== yebG – Uncharacterized protein YebG, Escherichia coli ==

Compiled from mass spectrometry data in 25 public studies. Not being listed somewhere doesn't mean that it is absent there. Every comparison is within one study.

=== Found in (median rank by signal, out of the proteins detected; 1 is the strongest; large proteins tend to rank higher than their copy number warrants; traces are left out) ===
* cultured cells (Escherichia coli with Escherichia virus T7)	no. 910 of 2700 (1 study)
* cultured cells	no. 1200 of 1900 (16 studies, middle half 810 to 1400)
* biofilm	no. 1500 of 2400 (1 study)

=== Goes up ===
* editing-deficient IleRS vs wild-type IleRS, both with clpB deletion and valine added, in Escherichia coli K-12 cells: 2.3× (n=4)
* valine added vs no addition, editing-deficient IleRS, in Escherichia coli K-12 cells: 1.8× (n=4)
* fur ryhB double deletion vs wild type, aerobic growth, in uropathogenic Escherichia coli CFT073 cells grown in MOPS glucose minimal medium: 2.7× (n=3)
* fur deletion vs wild type, aerobic growth, in Escherichia coli K-12 MG1655 cells grown in MOPS glucose minimal medium: 1.7× (n=3)
* fur ryhB double deletion vs wild type, aerobic growth, in Escherichia coli K-12 MG1655 cells grown in MOPS glucose minimal medium: 2.2× (n=3)
* 90 min outgrowth vs stationary phase (0 min), in Escherichia coli K-12 cells growing in LB: quantified only in 90 min (n=2)
* nitroxoline-resistant mutant M7 vs wild type, in Escherichia coli ATCC 25922 grown to early stationary phase in Mueller-Hinton broth: 2× (n=4)
* corramycin (0.125x MIC) vs DMSO, in Escherichia coli ATCC 25922 cells grown in LB to early stationary phase: 6.7× (n=4)
* glucose plus casamino acids vs glucose only, wild type, in Escherichia coli BW25113 cells grown in M9 minimal medium: 1.8× (n=3)

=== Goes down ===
* human serum vs RPMI medium, 2 h, in Escherichia coli clinical strain B36 cells: 3.2× (n=6)
* carbon starvation (4 h in M9 salts without carbon) vs exponential growth in LB, in Escherichia coli K-12 cultures grown in LB: 12× (n=2)
* lon E240K suppressor vs rnpA49 parent, both at 40 C, in Escherichia coli K-12 MG1655 cultures: 1.4× (n=2)
* recA deletion vs wild type, both treated with ciprofloxacin, in Escherichia coli ATCC 25922 cultures in LB medium: 21× (n=6)
* recA deletion vs wild type, both treated with ciprofloxacin, in Escherichia coli clinical isolate FI10 cultures in LB medium: 110× (n=6)
* recA deletion vs wild type, both treated with ciprofloxacin, in Escherichia coli clinical isolate FI14 cultures in LB medium: 24× (n=6)
* tolC ybjP double deletion vs wild type, stationary phase, in Escherichia coli BW25113 cells grown in Mueller Hinton broth, stationary phase: 2× (n=3)

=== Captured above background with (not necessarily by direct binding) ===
* DXPS-ABP 1 adduct pull-down vs biotin control, in pull-downs from Escherichia coli MG1655 lysate with immobilized DXPS-ABP 1 adducts: quantified only in DXPS bait (n=3, technical repeats)